**Protein content of untreated human Huh7 hepatoma cells (1 to 408 of 9815)**

Huh7 is a human hepatocellular carcinoma cell line, used here as a model of hepatocytes in iron-overload disease. The cells were grown in low-glucose DMEM with fetal calf serum, left untreated for 24 hours, and then lysed whole for label-free proteomics.

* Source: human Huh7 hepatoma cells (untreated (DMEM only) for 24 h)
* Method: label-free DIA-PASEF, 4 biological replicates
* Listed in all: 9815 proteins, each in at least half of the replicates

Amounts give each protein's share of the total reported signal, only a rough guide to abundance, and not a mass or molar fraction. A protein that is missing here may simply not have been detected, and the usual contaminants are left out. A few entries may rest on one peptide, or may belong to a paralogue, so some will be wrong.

| Symbol | Protein name | Amount (%) |
| --- | --- | --- |
| TUBB4B | Tubulin beta-4B chain | 0.51 |
| GAPDH | Glyceraldehyde-3-phosphate dehydrogenase | 0.41 |
| HSPA8 | Heat shock cognate 71 kDa protein | 0.41 |
| ENO1 | Alpha-enolase | 0.4 |
| KRT8 | Keratin, type II cytoskeletal 8 | 0.39 |
| H4C1 | Histone H4 | 0.39 |
| KRT18 | Keratin, type I cytoskeletal 18 | 0.38 |
| HNRNPK | Heterogeneous nuclear ribonucleoprotein K | 0.33 |
| VIM | Vimentin | 0.33 |
| PPIA | Peptidyl-prolyl cis-trans isomerase A | 0.32 |
| PFN1 | Profilin-1 | 0.31 |
| ALDH1A1 | Aldehyde dehydrogenase 1A1 | 0.31 |
| HSP90AB1 | Heat shock protein HSP 90-beta | 0.31 |
| PRDX3 | Thioredoxin-dependent peroxide reductase, mitochondrial | 0.31 |
| EEF2 | Elongation factor 2 | 0.3 |
| HSPA5 | Endoplasmic reticulum chaperone BiP | 0.25 |
| PKM | Pyruvate kinase PKM | 0.24 |
| CALR | Calreticulin | 0.24 |
| YWHAZ | 14-3-3 protein zeta/delta | 0.23 |
| TPI1 | Triosephosphate isomerase | 0.23 |
| TXN | Thioredoxin | 0.23 |
| ERP29 | Endoplasmic reticulum resident protein 29 | 0.22 |
| FLNA | Filamin-A | 0.22 |
| HSPE1 | 10 kDa heat shock protein, mitochondrial | 0.22 |
| ANXA5 | Annexin A5 | 0.21 |
| P4HB | Protein disulfide-isomerase | 0.21 |
| ALDOA | Fructose-bisphosphate aldolase A | 0.21 |
| PRDX1 | Peroxiredoxin-1 | 0.2 |
| PCBP1 | Poly(rC)-binding protein 1 | 0.2 |
| CFL1 | Cofilin-1 | 0.2 |
| GSTO1 | Glutathione S-transferase omega-1 | 0.19 |
| KRT19 | Keratin, type I cytoskeletal 19 | 0.19 |
| RPS8 | Small ribosomal subunit protein eS8 | 0.18 |
| TUBB | Tubulin beta chain | 0.18 |
| MYH9 | Myosin-9 | 0.18 |
| CCT3 | T-complex protein 1 subunit gamma | 0.18 |
| PPIB | Peptidyl-prolyl cis-trans isomerase B | 0.17 |
| CCT8 | T-complex protein 1 subunit theta | 0.17 |
| NAP1L1 | Nucleosome assembly protein 1-like 1 | 0.17 |
| MYL6 | Myosin light polypeptide 6 | 0.17 |
| RPS19 | Small ribosomal subunit protein eS19 | 0.17 |
| ATP5F1B | ATP synthase F(1) complex subunit beta, mitochondrial | 0.17 |
| RPL18 | Large ribosomal subunit protein eL18 | 0.17 |
| LDHA | L-lactate dehydrogenase A chain | 0.17 |
| GSTP1 | Glutathione S-transferase P | 0.17 |
| SPTAN1 | Spectrin alpha chain, non-erythrocytic 1 | 0.17 |
| HSPD1 | 60 kDa heat shock protein, mitochondrial | 0.17 |
| AHNAK | Neuroblast differentiation-associated protein AHNAK | 0.16 |
| HNRNPA2B1 | Heterogeneous nuclear ribonucleoproteins A2/B1 | 0.16 |
| PCBP2 | Poly(rC)-binding protein 2 | 0.16 |
| EEF1D | Elongation factor 1-delta | 0.16 |
| CLIC1 | Chloride intracellular channel protein 1 | 0.15 |
| HNRNPD | Heterogeneous nuclear ribonucleoprotein D0 | 0.15 |
| RPS14 | Small ribosomal subunit protein uS11 | 0.15 |
| RPL12 | Large ribosomal subunit protein uL11 | 0.15 |
| CCT2 | T-complex protein 1 subunit beta | 0.15 |
| HNRNPM | Heterogeneous nuclear ribonucleoprotein M | 0.15 |
| HSP90AA4P | Putative heat shock protein HSP 90-alpha A4 | 0.15 |
| RPL7 | Large ribosomal subunit protein uL30 | 0.15 |
| CAP1 | Adenylyl cyclase-associated protein 1 | 0.15 |
| PDIA3 | Protein disulfide-isomerase A3 | 0.15 |
| HNRNPU | Heterogeneous nuclear ribonucleoprotein U | 0.14 |
| NCL | Nucleolin | 0.14 |
| RACK1 | Small ribosomal subunit protein RACK1 | 0.14 |
| C1QBP | Complement component 1 Q subcomponent-binding protein, mitochondrial | 0.14 |
| RANBP1 | Ran-specific GTPase-activating protein | 0.14 |
| RRBP1 | Ribosome-binding protein 1 | 0.14 |
| NES | Nestin | 0.14 |
| TRIM28 | Transcription intermediary factor 1-beta | 0.14 |
| IDH1 | Isocitrate dehydrogenase [NADP] cytoplasmic | 0.14 |
| RPL29 | Large ribosomal subunit protein eL29 | 0.14 |
| RPS9 | Small ribosomal subunit protein uS4 | 0.13 |
| RPS20 | Small ribosomal subunit protein uS10 | 0.13 |
| AHCY | Adenosylhomocysteinase | 0.13 |
| CALM1/CALM2/CALM3 | Calmodulin-1 | 0.13 |
| VCP | Transitional endoplasmic reticulum ATPase | 0.13 |
| RPN1 | Dolichyl-diphosphooligosaccharide--protein glycosyltransferase subunit 1 | 0.13 |
| PRDX6 | Peroxiredoxin-6 | 0.13 |
| YWHAQ | 14-3-3 protein theta | 0.13 |
| FLNB | Filamin-B | 0.13 |
| ANXA3 | Annexin A3 | 0.13 |
| ACTN4 | Alpha-actinin-4 | 0.13 |
| ZYX | Zyxin | 0.13 |
| TAGLN | Transgelin | 0.13 |
| VIL1 | Villin-1 | 0.13 |
| EEF1G | Elongation factor 1-gamma | 0.13 |
| RPS2 | Small ribosomal subunit protein uS5 | 0.12 |
| CCT4 | T-complex protein 1 subunit delta | 0.12 |
| NPM1 | Nucleophosmin | 0.12 |
| RAN | GTP-binding nuclear protein Ran | 0.12 |
| SFPQ | Splicing factor, proline- and glutamine-rich | 0.12 |
| UGDH | UDP-glucose 6-dehydrogenase | 0.12 |
| CMPK1 | UMP-CMP kinase | 0.12 |
| FLNC | Filamin-C | 0.12 |
| HNRNPDL | Heterogeneous nuclear ribonucleoprotein D-like | 0.12 |
| RPS13 | Small ribosomal subunit protein uS15 | 0.12 |
| EEF1B2 | Elongation factor 1-beta | 0.12 |
| U2AF2 | Splicing factor U2AF 65 kDa subunit | 0.12 |
| XRCC5 | X-ray repair cross-complementing protein 5 | 0.12 |
| YBX1 | Y-box-binding protein 1 | 0.12 |
| HNRNPC | Heterogeneous nuclear ribonucleoproteins C1/C2 | 0.12 |
| RPSA | Small ribosomal subunit protein uS2 | 0.12 |
| CALU | Calumenin | 0.12 |
| GANAB | Neutral alpha-glucosidase AB | 0.11 |
| PDIA4 | Protein disulfide-isomerase A4 | 0.11 |
| FASN | Fatty acid synthase | 0.11 |
| UBA1 | Ubiquitin-like modifier-activating enzyme 1 | 0.11 |
| CKB | Creatine kinase B-type | 0.11 |
| SCFD1 | Sec1 family domain-containing protein 1 | 0.11 |
| HAS1 | Hyaluronan synthase 1 | 0.11 |
| MDH1 | Malate dehydrogenase, cytoplasmic | 0.11 |
| RPL24 | Large ribosomal subunit protein eL24 | 0.11 |
| PGAM1 | Phosphoglycerate mutase 1 | 0.11 |
| DBI | Acyl-CoA-binding protein | 0.11 |
| HNRNPH1 | Heterogeneous nuclear ribonucleoprotein H | 0.11 |
| RPL23A | Large ribosomal subunit protein uL23 | 0.11 |
| RPL11 | Large ribosomal subunit protein uL5 | 0.11 |
| PA2G4 | Proliferation-associated protein 2G4 | 0.11 |
| HSP90AA1 | Heat shock protein HSP 90-alpha | 0.11 |
| ATP5F1A | ATP synthase F(1) complex subunit alpha, mitochondrial | 0.11 |
| SUB1 | Activated RNA polymerase II transcriptional coactivator p15 | 0.11 |
| HSP90B1 | Endoplasmin | 0.11 |
| CANX | Calnexin | 0.11 |
| YWHAB | 14-3-3 protein beta/alpha | 0.1 |
| FAM83C | Protein FAM83C | 0.1 |
| SND1 | Staphylococcal nuclease domain-containing protein 1 | 0.1 |
| EIF4A1 | Eukaryotic initiation factor 4A-I | 0.1 |
| RPS3 | Small ribosomal subunit protein uS3 | 0.1 |
| RPL17 | Large ribosomal subunit protein uL22 | 0.1 |
| STIP1 | Stress-induced-phosphoprotein 1 | 0.1 |
| TFRC | Transferrin receptor protein 1 | 0.1 |
| MARCKS | Myristoylated alanine-rich C-kinase substrate | 0.1 |
| PHGDH | D-3-phosphoglycerate dehydrogenase | 0.1 |
| TLN1 | Talin-1 | 0.1 |
| DHX9 | ATP-dependent RNA helicase A | 0.1 |
| ILF2 | Interleukin enhancer-binding factor 2 | 0.1 |
| FABP5 | Fatty acid-binding protein 5 | 0.099 |
| MTTP | Microsomal triglyceride transfer protein large subunit | 0.099 |
| RPL4 | Large ribosomal subunit protein uL4 | 0.099 |
| ACLY | ATP-citrate synthase | 0.099 |
| ATP1B1 | Sodium/potassium-transporting ATPase subunit beta-1 | 0.099 |
| ACTBL2 | Beta-actin-like protein 2 | 0.098 |
| LASP1 | LIM and SH3 domain protein 1 | 0.098 |
| RPL5 | Large ribosomal subunit protein uL18 | 0.097 |
| HSPA9 | Stress-70 protein, mitochondrial | 0.097 |
| CCT7 | T-complex protein 1 subunit eta | 0.097 |
| KPNB1 | Importin subunit beta-1 | 0.096 |
| RPS18 | Small ribosomal subunit protein uS13 | 0.095 |
| CAND1 | Cullin-associated NEDD8-dissociated protein 1 | 0.095 |
| GOT2 | Aspartate aminotransferase, mitochondrial | 0.094 |
| EIF4G1 | Eukaryotic translation initiation factor 4 gamma 1 | 0.094 |
| KHSRP | Far upstream element-binding protein 2 | 0.094 |
| ALDH18A1 | Delta-1-pyrroline-5-carboxylate synthase | 0.094 |
| ANXA1 | Annexin A1 | 0.094 |
| RTN4 | Reticulon-4 | 0.093 |
| YWHAE | 14-3-3 protein epsilon | 0.093 |
| SPTBN1 | Spectrin beta chain, non-erythrocytic 1 | 0.093 |
| PDIA6 | Protein disulfide-isomerase A6 | 0.092 |
| CDC42 | Cell division control protein 42 homolog | 0.091 |
| PLIN3 | Perilipin-3 | 0.091 |
| RPS25 | Small ribosomal subunit protein eS25 | 0.091 |
| RPL7A | Large ribosomal subunit protein eL8 | 0.09 |
| RPS6 | Small ribosomal subunit protein eS6 | 0.09 |
| DBN1 | Drebrin | 0.089 |
| MAP4 | Microtubule-associated protein 4 | 0.089 |
| CCT6A | T-complex protein 1 subunit zeta | 0.089 |
| ANXA2 | Annexin A2 | 0.089 |
| RPS12 | Small ribosomal subunit protein eS12 | 0.088 |
| S100A11 | Protein S100-A11 | 0.088 |
| SSB | Lupus La protein | 0.088 |
| HNRNPA3 | Heterogeneous nuclear ribonucleoprotein A3 | 0.088 |
| CALD1 | Caldesmon | 0.088 |
| LMNB1 | Lamin-B1 | 0.087 |
| RPL10A | Large ribosomal subunit protein uL1 | 0.087 |
| MDH2 | Malate dehydrogenase, mitochondrial | 0.086 |
| VDAC2 | Non-selective voltage-gated ion channel VDAC2 | 0.086 |
| RPS4X | Small ribosomal subunit protein eS4, X isoform | 0.086 |
| RAB7A | Ras-related protein Rab-7a | 0.086 |
| CKAP4 | Cytoskeleton-associated protein 4 | 0.086 |
| TUFM | Elongation factor Tu, mitochondrial | 0.085 |
| PHB2 | Prohibitin-2 | 0.085 |
| ATP5F1C | ATP synthase F(1) complex subunit gamma, mitochondrial | 0.085 |
| PRKCSH | Glucosidase 2 subunit beta | 0.084 |
| PPA1 | Inorganic pyrophosphatase | 0.084 |
| RPN2 | Dolichyl-diphosphooligosaccharide--protein glycosyltransferase subunit 2 | 0.084 |
| CS | Citrate synthase, mitochondrial | 0.084 |
| SYNCRIP | Heterogeneous nuclear ribonucleoprotein Q | 0.084 |
| RPS3A | Small ribosomal subunit protein eS1 | 0.084 |
| MCM3 | DNA replication licensing factor MCM3 | 0.083 |
| RPS15A | Small ribosomal subunit protein uS8 | 0.083 |
| ALDH3A2 | Aldehyde dehydrogenase family 3 member A2 | 0.083 |
| TMX2 | Thioredoxin-related transmembrane protein 2 | 0.082 |
| PRDX2 | Peroxiredoxin-2 | 0.082 |
| TMEM109 | Voltage-gated monoatomic cation channel TMEM109 | 0.082 |
| H1-5 | Histone H1.5 | 0.082 |
| WDR1 | WD repeat-containing protein 1 | 0.081 |
| RPS7 | Small ribosomal subunit protein eS7 | 0.081 |
| RPS10 | Small ribosomal subunit protein eS10 | 0.081 |
| RPL15 | Large ribosomal subunit protein eL15 | 0.081 |
| RPL6 | Large ribosomal subunit protein eL6 | 0.081 |
| KARS1 | Lysine--tRNA ligase | 0.081 |
| NME1 | Nucleoside diphosphate kinase A | 0.081 |
| RPL27A | Large ribosomal subunit protein uL15 | 0.08 |
| PRMT1 | Protein arginine N-methyltransferase 1 | 0.08 |
| UBE2N | Ubiquitin-conjugating enzyme E2 N | 0.079 |
| S100A10 | Protein S100-A10 | 0.079 |
| DDOST | Dolichyl-diphosphooligosaccharide--protein glycosyltransferase 48 kDa subunit | 0.079 |
| RPLP0 | Large ribosomal subunit protein uL10 | 0.079 |
| RPS16 | Small ribosomal subunit protein uS9 | 0.078 |
| TUBB2A | Tubulin beta-2A chain | 0.078 |
| EIF4H | Eukaryotic translation initiation factor 4H | 0.078 |
| PRDX4 | Peroxiredoxin-4 | 0.078 |
| TXNDC5 | Thioredoxin domain-containing protein 5 | 0.078 |
| MCM5 | DNA replication licensing factor MCM5 | 0.077 |
| VDAC1 | Non-selective voltage-gated ion channel VDAC1 | 0.077 |
| PEBP1 | Phosphatidylethanolamine-binding protein 1 | 0.077 |
| MATR3 | Matrin-3 | 0.077 |
| PSPC1 | Paraspeckle component 1 | 0.076 |
| TAGLN2 | Transgelin-2 | 0.076 |
| TPM4 | Tropomyosin alpha-4 chain | 0.076 |
| RPS15 | Small ribosomal subunit protein uS19 | 0.076 |
| HSPH1 | Heat shock protein 105 kDa | 0.076 |
| DSTN | Destrin | 0.076 |
| PRDX5 | Peroxiredoxin-5, mitochondrial | 0.076 |
| CSRP1 | Cysteine and glycine-rich protein 1 | 0.075 |
| SERPINH1 | Serpin H1 | 0.075 |
| IGF2BP1 | Insulin-like growth factor 2 mRNA-binding protein 1 | 0.075 |
| PC | Pyruvate carboxylase, mitochondrial | 0.075 |
| VCL | Vinculin | 0.075 |
| ATP5PD | ATP synthase peripheral stalk subunit d, mitochondrial | 0.074 |
| ILF3 | Interleukin enhancer-binding factor 3 | 0.074 |
| PAICS | Bifunctional phosphoribosylaminoimidazole carboxylase/phosphoribosylaminoimidazole succinocarboxamide synthetase | 0.074 |
| RPLP2 | Large ribosomal subunit protein P2 | 0.074 |
| HSP90AB3P | Putative heat shock protein HSP 90-beta-3 | 0.074 |
| APMAP | Adipocyte plasma membrane-associated protein | 0.074 |
| ARF4 | ADP-ribosylation factor 4 | 0.073 |
| PGD | 6-phosphogluconate dehydrogenase, decarboxylating | 0.073 |
| DLAT | Dihydrolipoyllysine-residue acetyltransferase component of pyruvate dehydrogenase complex, mitochondrial | 0.073 |
| GTF3C4 | General transcription factor 3C polypeptide 4 | 0.073 |
| PHB1 | Prohibitin 1 | 0.073 |
| PDLIM1 | PDZ and LIM domain protein 1 | 0.073 |
| NUTF2 | Nuclear transport factor 2 | 0.072 |
| RPL22 | Large ribosomal subunit protein eL22 | 0.072 |
| CCT5 | T-complex protein 1 subunit epsilon | 0.072 |
| ATL3 | Atlastin-3 | 0.072 |
| PRKDC | DNA-dependent protein kinase catalytic subunit | 0.071 |
| XRCC6 | X-ray repair cross-complementing protein 6 | 0.071 |
| BLMH | Bleomycin hydrolase | 0.071 |
| VDAC3 | Non-selective voltage-gated ion channel VDAC3 | 0.071 |
| FEN1 | Flap endonuclease 1 | 0.071 |
| SLC25A3 | Solute carrier family 25 member 3 | 0.07 |
| DDX21 | Nucleolar RNA helicase 2 | 0.07 |
| DPP3 | Dipeptidyl peptidase 3 | 0.07 |
| DHX15 | ATP-dependent RNA helicase DHX15 | 0.07 |
| GLO1 | Lactoylglutathione lyase | 0.07 |
| HMGCS1 | Hydroxymethylglutaryl-CoA synthase, cytoplasmic | 0.07 |
| ATP2A2 | Sarcoplasmic/endoplasmic reticulum calcium ATPase 2 | 0.07 |
| RPL8 | Large ribosomal subunit protein uL2 | 0.069 |
| AVIL | Advillin | 0.069 |
| RUVBL1 | RuvB-like 1 | 0.069 |
| CLTC | Clathrin heavy chain 1 | 0.069 |
| EZR | Ezrin | 0.068 |
| ERH | Enhancer of rudimentary homolog | 0.068 |
| STT3A | Dolichyl-diphosphooligosaccharide--protein glycosyltransferase subunit STT3A | 0.068 |
| DES | Desmin | 0.067 |
| NACA | Nascent polypeptide-associated complex subunit alpha, muscle-specific form | 0.067 |
| COPB1 | Coatomer subunit beta | 0.067 |
| DDX17 | Probable ATP-dependent RNA helicase DDX17 | 0.067 |
| RARS1 | Arginine--tRNA ligase, cytoplasmic | 0.067 |
| RPS6KA3 | Ribosomal protein S6 kinase alpha-3 | 0.067 |
| SRSF1 | Serine/arginine-rich splicing factor 1 | 0.066 |
| HNRNPAB | Heterogeneous nuclear ribonucleoprotein A/B | 0.066 |
| CORO1B | Coronin-1B | 0.066 |
| HSPA1A/HSPA1B | Heat shock 70 kDa protein 1A | 0.065 |
| TKT | Transketolase | 0.065 |
| DCTN2 | Dynactin subunit 2 | 0.065 |
| PSMA5 | Proteasome subunit alpha type-5 | 0.065 |
| PARP1 | Poly [ADP-ribose] polymerase 1 | 0.065 |
| EIF4A2 | Eukaryotic initiation factor 4A-II | 0.065 |
| HSPB1 | Heat shock protein beta-1 | 0.065 |
| ATP1A1 | Sodium/potassium-transporting ATPase subunit alpha-1 | 0.064 |
| TUBB2B | Tubulin beta-2B chain | 0.064 |
| GDI2 | Rab GDP dissociation inhibitor beta | 0.064 |
| MYH10 | Myosin-10 | 0.064 |
| FADS2 | Acyl-CoA 6-desaturase | 0.063 |
| RPL18A | Large ribosomal subunit protein eL20 | 0.063 |
| DDX5 | Probable ATP-dependent RNA helicase DDX5 | 0.063 |
| STMN1 | Stathmin | 0.063 |
| RPL13 | Large ribosomal subunit protein eL13 | 0.063 |
| PCNA | Proliferating cell nuclear antigen | 0.063 |
| MIF | Macrophage migration inhibitory factor | 0.063 |
| LAP3 | Cytosol aminopeptidase | 0.063 |
| CAPZA1 | F-actin-capping protein subunit alpha-1 | 0.063 |
| SLC3A2 | Amino acid transporter heavy chain SLC3A2 | 0.063 |
| ARHGDIA | Rho GDP-dissociation inhibitor 1 | 0.063 |
| NUDC | Nuclear migration protein nudC | 0.062 |
| RPL23 | Large ribosomal subunit protein uL14 | 0.062 |
| RPL19 | Large ribosomal subunit protein eL19 | 0.062 |
| RPS17 | Small ribosomal subunit protein eS17 | 0.062 |
| HNRNPA1 | Heterogeneous nuclear ribonucleoprotein A1 | 0.062 |
| RAB5C | Ras-related protein Rab-5C | 0.062 |
| TRAP1 | Heat shock protein 75 kDa, mitochondrial | 0.062 |
| ETFB | Electron transfer flavoprotein subunit beta | 0.062 |
| UGGT1 | UDP-glucose:glycoprotein glucosyltransferase 1 | 0.062 |
| PSAT1 | Phosphoserine aminotransferase | 0.062 |
| CRYZ | Quinone oxidoreductase | 0.061 |
| LRPPRC | Leucine-rich PPR motif-containing protein, mitochondrial | 0.061 |
| ALDH2 | Aldehyde dehydrogenase, mitochondrial | 0.061 |
| DDT | D-dopachrome decarboxylase | 0.061 |
| YWHAG | 14-3-3 protein gamma | 0.061 |
| IPO4 | Importin-4 | 0.061 |
| BCAM | Basal cell adhesion molecule | 0.06 |
| SRM | Spermidine synthase | 0.06 |
| STOML2 | Stomatin-like protein 2, mitochondrial | 0.06 |
| RPS28 | Small ribosomal subunit protein eS28 | 0.06 |
| RPLP1 | Large ribosomal subunit protein P1 | 0.06 |
| APEX1 | DNA repair nuclease/redox regulator APEX1 | 0.059 |
| ATIC | Bifunctional purine biosynthesis protein ATIC | 0.059 |
| SF3B3 | Splicing factor 3B subunit 3 | 0.059 |
| FUBP1 | Far upstream element-binding protein 1 | 0.059 |
| CAPRIN1 | Caprin-1 | 0.059 |
| DPYSL3 | Dihydropyrimidinase-related protein 3 | 0.059 |
| HDGF | Hepatoma-derived growth factor | 0.059 |
| GLRX3 | Glutaredoxin-3 | 0.059 |
| TCP1 | T-complex protein 1 subunit alpha | 0.059 |
| IDH2 | Isocitrate dehydrogenase [NADP], mitochondrial | 0.059 |
| PSMD1 | 26S proteasome non-ATPase regulatory subunit 1 | 0.059 |
| KPNA2 | Importin subunit alpha-1 | 0.058 |
| TPM3 | Tropomyosin alpha-3 chain | 0.058 |
| SHMT2 | Serine hydroxymethyltransferase, mitochondrial | 0.058 |
| TOMM40 | Mitochondrial import receptor subunit TOM40 homolog | 0.058 |
| RPL9 | Large ribosomal subunit protein uL6 | 0.058 |
| PNKD | Probable thioesterase PNKD | 0.058 |
| ETFA | Electron transfer flavoprotein subunit alpha, mitochondrial | 0.058 |
| KHDRBS1 | KH domain-containing, RNA-binding, signal transduction-associated protein 1 | 0.058 |
| AARS1 | Alanine--tRNA ligase, cytoplasmic | 0.058 |
| PDCD6IP | Programmed cell death 6-interacting protein | 0.057 |
| IMPDH2 | Inosine-5'-monophosphate dehydrogenase 2 | 0.057 |
| LRPAP1 | Alpha-2-macroglobulin receptor-associated protein | 0.057 |
| ABCD3 | ATP-binding cassette sub-family D member 3 | 0.056 |
| GOT1 | Aspartate aminotransferase, cytoplasmic | 0.056 |
| RCC2 | Protein RCC2 | 0.056 |
| RPS24 | Small ribosomal subunit protein eS24 | 0.056 |
| AHSA1 | Activator of 90 kDa heat shock protein ATPase homolog 1 | 0.056 |
| ACTN1 | Alpha-actinin-1 | 0.056 |
| CNN3 | Calponin-3 | 0.056 |
| YARS1 | Tyrosine--tRNA ligase, cytoplasmic | 0.056 |
| PSME1 | Proteasome activator complex subunit 1 | 0.055 |
| DYNC1H1 | Cytoplasmic dynein 1 heavy chain 1 | 0.055 |
| MAPRE1 | Microtubule-associated protein RP/EB family member 1 | 0.055 |
| UQCRC1 | Cytochrome b-c1 complex subunit 1, mitochondrial | 0.055 |
| MCM6 | DNA replication licensing factor MCM6 | 0.055 |
| PPA2 | Inorganic pyrophosphatase 2, mitochondrial | 0.055 |
| SOD1 | Superoxide dismutase [Cu-Zn] | 0.055 |
| PPP6C | Serine/threonine-protein phosphatase 6 catalytic subunit | 0.055 |
| NARS1 | Asparagine--tRNA ligase, cytoplasmic | 0.055 |
| DDX6 | Probable ATP-dependent RNA helicase DDX6 | 0.055 |
| HDLBP | Vigilin | 0.055 |
| PSMC3 | 26S proteasome regulatory subunit 6A | 0.055 |
| SERBP1 | SERPINE1 mRNA-binding protein 1 | 0.055 |
| AIFM1 | Apoptosis-inducing factor 1, mitochondrial | 0.054 |
| TMED9 | Transmembrane emp24 domain-containing protein 9 | 0.054 |
| NME2 | Nucleoside diphosphate kinase B | 0.054 |
| EIF3B | Eukaryotic translation initiation factor 3 subunit B | 0.054 |
| BSG | Basigin | 0.054 |
| MARCKSL1 | MARCKS-related protein | 0.054 |
| EIF5A | Eukaryotic translation initiation factor 5A-1 | 0.054 |
| LAMP2 | Lysosome-associated membrane glycoprotein 2 | 0.054 |
| PPP2R1A | Serine/threonine-protein phosphatase 2A 65 kDa regulatory subunit A alpha isoform | 0.054 |
| STRAP | Serine-threonine kinase receptor-associated protein | 0.053 |
| TARS1 | Threonine--tRNA ligase 1, cytoplasmic | 0.053 |
| PTGES3 | Prostaglandin E synthase 3 | 0.053 |
| TRA2B | Transformer-2 protein homolog beta | 0.053 |
| EWSR1 | RNA-binding protein EWS | 0.053 |
| VARS1 | Valine--tRNA ligase | 0.053 |
| IARS1 | Isoleucine--tRNA ligase, cytoplasmic | 0.053 |
| PARK7 | Parkinson disease protein 7 | 0.053 |
| NAP1L4 | Nucleosome assembly protein 1-like 4 | 0.053 |
| MARS1 | Methionine--tRNA ligase, cytoplasmic | 0.053 |
| PDLIM5 | PDZ and LIM domain protein 5 | 0.052 |
| PGK1 | Phosphoglycerate kinase 1 | 0.052 |
| RPS27 | Small ribosomal subunit protein eS27 | 0.052 |
| SF3B2 | Splicing factor 3B subunit 2 | 0.052 |
| IREB2 | Iron-responsive element-binding protein 2 | 0.052 |
| CORO1C | Coronin-1C | 0.052 |
| PTBP1 | Polypyrimidine tract-binding protein 1 | 0.052 |
| RPS23 | Small ribosomal subunit protein uS12 | 0.052 |
| RDX | Radixin | 0.052 |
| MACROH2A1 | Core histone macro-H2A.1 | 0.052 |
| ACTB | Actin, cytoplasmic 1 | 0.052 |
| USP14 | Ubiquitin carboxyl-terminal hydrolase 14 | 0.051 |
| HSPA4 | Heat shock 70 kDa protein 4 | 0.051 |
| RPL34 | Large ribosomal subunit protein eL34 | 0.051 |
| SSRP1 | FACT complex subunit SSRP1 | 0.051 |
| PSMB1 | Proteasome subunit beta type-1 | 0.051 |
| NACA2 | Nascent polypeptide-associated complex subunit alpha-2 | 0.051 |
| PDCD5 | Programmed cell death protein 5 | 0.051 |
| PLEC | Plectin | 0.051 |
| ITGB1 | Integrin beta-1 | 0.05 |
| SLC25A13 | Electrogenic aspartate/glutamate antiporter SLC25A13, mitochondrial | 0.05 |
| EFTUD2 | 116 kDa U5 small nuclear ribonucleoprotein component | 0.05 |
| UCHL1 | Ubiquitin carboxyl-terminal hydrolase isozyme L1 | 0.05 |
| SRRM2 | Serine/arginine repetitive matrix protein 2 | 0.05 |
| STT3B | Dolichyl-diphosphooligosaccharide--protein glycosyltransferase subunit STT3B | 0.05 |
| FKBP1A | Peptidyl-prolyl cis-trans isomerase FKBP1A | 0.05 |
| RPS11 | Small ribosomal subunit protein uS17 | 0.05 |
| ATP5PB | ATP synthase peripheral stalk subunit b, mitochondrial | 0.05 |
| FABP1 | Fatty acid-binding protein, liver | 0.05 |

Glycolytic enzymes, chaperones, tubulin and the simple-epithelial keratins 8, 18 and 19 dominate the top of the list, as expected for an epithelial carcinoma line. Aldehyde dehydrogenase 1A1 and the mitochondrial peroxiredoxin PRDX3 also rank highly. Values are each protein's share of the total measured signal, not absolute amounts.